# HEBP2 – Heme binding protein 2 in Chlorocebus sabaeus [A0A0D9RWR4]

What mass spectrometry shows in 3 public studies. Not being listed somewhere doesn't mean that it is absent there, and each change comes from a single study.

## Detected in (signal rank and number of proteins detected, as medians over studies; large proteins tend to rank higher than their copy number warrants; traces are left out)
* Vero E6 cells (Chlorocebus sabaeus with Severe acute respiratory syndrome coronavirus 2); rank 2100 of 4300 (2 studies, 1400 to 2800)
* COS-7 cells; rank 3300 of 7900 (1 study)
* Vero E6 cells; rank 3100 of 6100 (1 study)